Extracellular vesicle proteins from mouse macrophages in a periodontitis model versus control

Mouse macrophages were either left as controls or exposed to conditions mimicking periodontitis-associated dysbiosis, and the extracellular vesicles they released were profiled by isobaric-tag mass spectrometry. The study proposes that such vesicles carry complement component 3 (C3) into γδ T cells, where it activates an intracellular C3a receptor to drive IL-17A production. These IL-17-producing γδ T cells are linked to worsened arthritis.

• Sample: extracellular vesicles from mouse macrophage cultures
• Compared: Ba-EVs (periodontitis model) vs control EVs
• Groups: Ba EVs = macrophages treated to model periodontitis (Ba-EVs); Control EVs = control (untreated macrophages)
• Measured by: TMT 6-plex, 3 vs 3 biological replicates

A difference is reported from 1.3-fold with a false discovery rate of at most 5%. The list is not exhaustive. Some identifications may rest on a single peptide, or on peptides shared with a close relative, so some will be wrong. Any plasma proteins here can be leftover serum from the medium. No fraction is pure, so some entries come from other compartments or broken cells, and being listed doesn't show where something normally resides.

Of 440 proteins tested, 56 were higher and 62 lower in “Ba EVs” than in “Control EVs”.

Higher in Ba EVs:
• Saa3 – Serum amyloid A-3 protein [8.8-fold, 3/3 agree, q=4e-07]
• H2-Q4 – Histocompatibility 2, Q region locus 4 [6.8-fold, 3/3 agree, q=8e-08]
• C3 – Complement C3 [5.5-fold, 3/3 agree, q=3e-08]
• H2-Q6 – Class Ib MHC antigen Qa-2 [4.9-fold, 3/3 agree, q=1e-05]
• Cfb – C3/C5 convertase [4.7-fold, 3/3 agree, q=8e-08]
• Marco – Macrophage receptor MARCO [4-fold, 3/3 agree, q=3e-06]
• Ptx3 – Pentraxin-related protein PTX3 [3.3-fold, 3/3 agree, q=9e-08]
• Cfp – Properdin [3-fold, 3/3 agree, q=9e-05]
• Tgfbi – Transforming growth factor-beta-induced protein ig-h3 [2.9-fold, 3/3 agree, q=4e-05]
• Fgl2 – Fibroleukin [2.7-fold, 3/3 agree, q=6e-07]
• Ctsd – Cathepsin D [2.7-fold, 3/3 agree, q=4e-07]
• B2m – Beta-2-microglobulin [2.7-fold, 3/3 agree, q=0.001]
• H2-D1 – H-2 class I histocompatibility antigen, D-K alpha chain [2.6-fold, 3/3 agree, q=2e-06]
• Lgals3bp – Galectin-3-binding protein [2.4-fold, 3/3 agree, q=7e-07]
• Pla2g7 – Platelet-activating factor acetylhydrolase [2.4-fold, 3/3 agree, q=7e-07]
• C1qa – Complement C1q subcomponent subunit A [2.4-fold, 3/3 agree, q=6e-07]
• C1qb – Complement C1q subcomponent subunit B [2.3-fold, 3/3 agree, q=6e-07]
• H2-K1 – H-2 class I histocompatibility antigen, K-K alpha chain [2.2-fold, 3/3 agree, q=9e-06]
• St3gal1 – CMP-N-acetylneuraminate-beta-galactosamide-alpha-2,3-sialyltransferase 1 [2.2-fold, 3/3 agree, q=3e-05]
• Cxcl12 – C-X-C motif chemokine 12 [2.2-fold, 3/3 agree, q=0.0002]
• Thbs2 – Thrombospondin-2 [2.1-fold, 3/3 agree, q=1e-06]
• Ctsc – Dipeptidyl peptidase 1 [2-fold, 3/3 agree, q=1e-06]
• Fbln1 – Fibulin-1 [2-fold, 3/3 agree, q=0.0001]
• Plod1 – Procollagen-lysine,2-oxoglutarate 5-dioxygenase 1 [1.9-fold, 3/3 agree, q=6e-06]
• Lox – Protein-lysine 6-oxidase [1.9-fold, 3/3 agree, q=0.002]
• Cdan1 – Codanin-1 [1.9-fold, 3/3 agree, q=0.009]
• Ltbp2 – Latent-transforming growth factor beta-binding protein 2 [1.8-fold, 3/3 agree, q=9e-05]
• Grn – Progranulin [1.7-fold, 3/3 agree, q=9e-05]
• Nucb1 – Nucleobindin-1 [1.7-fold, 3/3 agree, q=0.009]
• Plod3 – Multifunctional procollagen lysine hydroxylase and glycosyltransferase LH3 [1.7-fold, 3/3 agree, q=6e-05]
• Stox2 – Storkhead-box protein 2 [1.7-fold, 3/3 agree, q=0.04]
• Tubb1 – Tubulin beta-1 chain [1.6-fold, 3/3 agree, q=0.02]
• Igf2r – Cation-independent mannose-6-phosphate receptor [1.6-fold, 3/3 agree, q=8e-05]
• Postn – Periostin [1.6-fold, 3/3 agree, q=0.04]
• Pcolce – Procollagen C-endopeptidase enhancer 1 [1.6-fold, 3/3 agree, q=0.0008]
• Psap – Prosaposin [1.5-fold, 3/3 agree, q=0.002]
• C1qc – Complement C1q subcomponent subunit C [1.5-fold, 3/3 agree, q=8e-05]
• Adam10 – Disintegrin and metalloproteinase domain-containing protein 10 [1.5-fold, 3/3 agree, q=0.007]
• Tcaim – T cell activation inhibitor, mitochondrial [1.5-fold, 3/3 agree, q=0.002]
• Pltp – Phospholipid transfer protein [1.5-fold, 3/3 agree, q=0.0003]
• Rps13 – Small ribosomal subunit protein uS15 [1.5-fold, 3/3 agree, q=0.03]
• F13a1 – Coagulation factor XIII A chain [1.5-fold, 3/3 agree, q=0.0005]
• Ctss – Cathepsin S [1.5-fold, 3/3 agree, q=0.003]
• Emilin1 – EMILIN-1 [1.4-fold, 3/3 agree, q=0.0002]
• Uri1 – Unconventional prefoldin RPB5 interactor [1.4-fold, 3/3 agree, q=0.03]
• Thbs1 – Thrombospondin-1 [1.4-fold, 3/3 agree, q=0.002]
• Lamc1 – Laminin subunit gamma-1 [1.4-fold, 3/3 agree, q=0.0009]
• Naglu – Alpha-N-acetylglucosaminidase [1.4-fold, 3/3 agree, q=0.02]
• Hnrnpa3 – Heterogeneous nuclear ribonucleoprotein A3 [1.4-fold, 3/3 agree, q=0.01]
• Lamb1 – Laminin subunit beta-1 [1.4-fold, 3/3 agree, q=0.001]
• Aebp1 – Adipocyte enhancer-binding protein 1 [1.4-fold, 3/3 agree, q=0.03]
• Ptpn18 – Tyrosine-protein phosphatase non-receptor type 18 [1.3-fold, 3/3 agree, q=0.003]
• Eid3 – EP300-interacting inhibitor of differentiation 3 [1.3-fold, 3/3 agree, q=0.01]
• Tcp1 – T-complex protein 1 subunit alpha [1.3-fold, 3/3 agree, q=0.05]
• Ppp1r42 – Protein phosphatase 1 regulatory subunit 42 [1.3-fold, 3/3 agree, q=0.03]
• Tnc – Tenascin [1.3-fold, 3/3 agree, q=0.005]

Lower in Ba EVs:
• Mmp12 – Macrophage metalloelastase [5.1-fold, 3/3 agree, q=2e-08]
• H4c1 – Histone H4 [4.7-fold, 3/3 agree, q=4e-07]
• Anxa4 – Annexin [4.2-fold, 3/3 agree, q=9e-05]
• Anpep – Aminopeptidase N [4-fold, 3/3 agree, q=8e-06]
• H2bc4 – Histone H2B type 1-C/E/G [4-fold, 3/3 agree, q=8e-08]
• Cd36 – Platelet glycoprotein 4 [3.9-fold, 3/3 agree, q=2e-07]
• Hist1h2ap – Histone H2A type 1-P [3.4-fold, 3/3 agree, q=2e-06]
• Mfge8 – Lactadherin [3.2-fold, 3/3 agree, q=3e-07]
• H2ax – Histone H2AX [3.2-fold, 3/3 agree, q=3e-05]
• Plau – Urokinase-type plasminogen activator [3.1-fold, 3/3 agree, q=4e-07]
• Lpl – Lipoprotein lipase [2.7-fold, 3/3 agree, q=5e-07]
• Anxa5 – Annexin A5 [2.5-fold, 3/3 agree, q=2e-06]
• Anxa1 – Annexin [2.5-fold, 3/3 agree, q=4e-07]
• H2aj – Histone H2A [2.4-fold, 3/3 agree, q=4e-07]
• Pdcd6ip – Programmed cell death 6-interacting protein [2.3-fold, 3/3 agree, q=1e-06]
• Cd44 – CD44 antigen [2.2-fold, 3/3 agree, q=9e-05]
• Sh3bgrl3 – SH3 domain-binding glutamic acid-rich-like protein 3 [2.2-fold, 3/3 agree, q=0.003]
• Sdcbp – Syntenin-1 [2.2-fold, 3/3 agree, q=2e-05]
• Spp1 – Osteopontin [2.1-fold, 3/3 agree, q=0.0002]
• Cotl1 – Coactosin-like protein [2-fold, 3/3 agree, q=9e-05]
• Trem2 – Triggering receptor expressed on myeloid cells 2 [2-fold, 3/3 agree, q=0.006]
• Fabp5 – Fatty acid-binding protein 5 [1.9-fold, 3/3 agree, q=0.0004]
• Scpep1 – Retinoid-inducible serine carboxypeptidase [1.8-fold, 3/3 agree, q=0.002]
• Taldo1 – Transaldolase [1.7-fold, 3/3 agree, q=1e-05]
• Adssl1 – Adenylosuccinate synthetase isozyme 1 [1.7-fold, 3/3 agree, q=9e-05]
• Rap2c – Ras-related protein Rap-2c [1.7-fold, 3/3 agree, q=0.0002]
• Cd63 – CD63 antigen [1.7-fold, 3/3 agree, q=0.02]
• Serpinb6a – Serine (or cysteine) peptidase inhibitor, clade B, member 6a [1.7-fold, 3/3 agree, q=9e-05]
• App – Amyloid-beta A4 protein [1.6-fold, 3/3 agree, q=9e-05]
• H3c14 – Histone H3.2 [1.6-fold, 3/3 agree, q=0.04]
• Cnn3 – Calponin-3 [1.6-fold, 3/3 agree, q=0.03]
• Elane – Neutrophil elastase [1.5-fold, 3/3 agree, q=8e-05]
• Galc – Galactocerebrosidase [1.5-fold, 3/3 agree, q=0.007]
• Gm8797 – Predicted pseudogene 8797 [1.5-fold, 3/3 agree, q=0.0003]
• Pabpc5 – Poly(A)-binding protein, cytoplasmic 5 [1.5-fold, 3/3 agree, q=0.0004]
• Hsp90aa1 – Heat shock protein HSP 90-alpha [1.5-fold, 3/3 agree, q=0.005]
• Itgb2 – Integrin beta [1.5-fold, 3/3 agree, q=0.0008]
• S100a6 – Protein S100-A6 [1.4-fold, 3/3 agree, q=0.002]
• Ywhag – 14-3-3 protein gamma [1.4-fold, 3/3 agree, q=0.0009]
• Arpc1b – Actin-related protein 2/3 complex subunit [1.4-fold, 3/3 agree, q=0.002]
• Actr3 – Actin-related protein 3 [1.4-fold, 3/3 agree, q=0.0005]
• Cd5l – CD5 antigen-like [1.4-fold, 3/3 agree, q=0.007]
• Col3a1 – Collagen alpha-1(III) chain [1.4-fold, 3/3 agree, q=0.02]
• Gdi1 – Rab GDP dissociation inhibitor alpha [1.4-fold, 3/3 agree, q=0.003]
• Plec – Plectin [1.4-fold, 3/3 agree, q=0.0008]
• Vta1 – Vacuolar protein sorting-associated protein VTA1 homolog [1.4-fold, 3/3 agree, q=0.003]
• Fn1 – Fibronectin [1.4-fold, 3/3 agree, q=0.002]
• Idh1 – Isocitrate dehydrogenase [NADP] cytoplasmic [1.4-fold, 3/3 agree, q=0.008]
• Arhgdib – Rho GDP-dissociation inhibitor 2 [1.4-fold, 3/3 agree, q=0.02]
• Ppia – Peptidyl-prolyl cis-trans isomerase A [1.4-fold, 3/3 agree, q=0.004]
• Cs – Citrate synthase, mitochondrial [1.3-fold, 3/3 agree, q=0.001]
• Cat – Catalase [1.3-fold, 3/3 agree, q=0.03]
• Rps9 – 40S ribosomal protein S9 [1.3-fold, 3/3 agree, q=0.004]
• Itgax – Integrin alpha-X [1.3-fold, 3/3 agree, q=0.006]
• Capg – Macrophage-capping protein [1.3-fold, 3/3 agree, q=0.01]
• Sfn – 14-3-3 protein sigma [1.3-fold, 3/3 agree, q=0.01]
• Rab5c – Ras-related protein Rab-5C [1.3-fold, 3/3 agree, q=0.03]
• F10 – Coagulation factor X [1.3-fold, 3/3 agree, q=0.002]
• Prdx1 – Peroxiredoxin-1 [1.3-fold, 3/3 agree, q=0.002]
• Capzb – F-actin-capping protein subunit beta [1.3-fold, 3/3 agree, q=0.002]
• Gusb – Beta-glucuronidase [1.3-fold, 3/3 agree, q=0.002]
• Actg1 – Actin, cytoplasmic 2 [1.3-fold, 3/3 agree, q=0.003]

Complement proteins rise, including C3, factor B (a component of the alternative-pathway C3/C5 convertase), properdin and C1q subunits, together with the acute-phase protein serum amyloid A-3 and pentraxin-3, fitting an inflammatory macrophage response. MHC class I heavy chains and beta-2-microglobulin also increase. Histones and classic vesicle markers such as CD63, syntenin-1 and Alix are lower, so part of the difference may reflect a shift in vesicle composition or yield rather than cargo loading alone.